**Chlorocebus sabaeus Ribosomal protein L9 (RPL9)**

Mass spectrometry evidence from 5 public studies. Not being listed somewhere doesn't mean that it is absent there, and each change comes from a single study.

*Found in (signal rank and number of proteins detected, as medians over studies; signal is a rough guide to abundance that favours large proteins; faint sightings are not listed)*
Vero E6 cells: rank 440 of 5100 (2 studies, 220 to 660)
Vero E6 cells (Chlorocebus sabaeus with Severe acute respiratory syndrome coronavirus 2): rank 410 of 4300 (4 studies, 180 to 780)
COS-7 cells: rank 790 of 7900 (1 study)